# Felis catus PRPF8 (MPN domain-containing protein) [A0ABI8AJX8]

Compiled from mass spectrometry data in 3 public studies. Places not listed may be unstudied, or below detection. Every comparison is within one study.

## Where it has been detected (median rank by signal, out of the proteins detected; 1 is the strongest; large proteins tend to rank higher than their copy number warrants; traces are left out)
- renal cortex: no. 540 of 2600 (1 study)
- renal medulla: no. 520 of 2400 (1 study)
- oocytes: no. 1600 of 3200 (1 study)
- skeletal muscle: no. 1400 of 2100 (1 study)